**Gallus gallus SF3B4 Splicing factor 3b subunit 4**

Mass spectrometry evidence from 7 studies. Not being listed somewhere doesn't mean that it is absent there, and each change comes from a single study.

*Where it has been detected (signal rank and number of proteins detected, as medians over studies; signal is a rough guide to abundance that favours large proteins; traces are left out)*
  midbrain: rank 840 of 5800 (1 study)
  chondrogenic micromass culture: rank 2100 of 5900 (1 study)
  DT40 cells: rank 2000 of 5100 (2 studies, 1800 to 2100)
  bursa of Fabricius (Gallus gallus with Reticuloendotheliosis virus): rank 2400 of 5600 (1 study)
  brain: rank 2600 of 6300 (1 study)
  liver: rank 2800 of 5300 (1 study)

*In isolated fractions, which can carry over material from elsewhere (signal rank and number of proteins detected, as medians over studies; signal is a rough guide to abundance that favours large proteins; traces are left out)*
  DT40 cells, chromatin: rank 1600 of 5700 (1 study)